**TMEM229B, Transmembrane protein 229B, Mus musculus**

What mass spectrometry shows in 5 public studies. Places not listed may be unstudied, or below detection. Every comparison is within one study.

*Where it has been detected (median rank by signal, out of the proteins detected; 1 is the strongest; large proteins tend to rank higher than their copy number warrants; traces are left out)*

- primary neurons; no. 3900 of 9200 (1 study)
- MutuDC cells; no. 4100 of 6400 (1 study)
- hematopoietic progenitor cells; no. 4500 of 6600 (1 study)

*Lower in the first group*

- TLR9 ligand added vs none, in wild-type B cells stimulated with anti-IgM and anti-CD40, in splenic CD23+ B cells from mice, purified and stimulated in vitro: 2x (n=4)
- TLR9 ligand added vs none, in Rock1 knockout B cells stimulated with anti-IgM and anti-CD40, in splenic CD23+ B cells from mice, purified and stimulated in vitro: 2x (n=4)
- Usp30 knockout vs wild type, IL-2 maintained, in in vitro activated cytotoxic T lymphocytes from mouse, maintained in IL-2: 1.8x (n=4)
- Usp30 knockout vs wild type, both restimulated with anti-CD3 for 4.5 h, in in vitro activated cytotoxic T lymphocytes from mouse, maintained in IL-2: 1.7x (n=4)
- Usp30 knockout vs wild type, both restimulated with anti-CD3 for 4.5 h plus cycloheximide, in in vitro activated cytotoxic T lymphocytes from mouse, maintained in IL-2: 2x (n=4)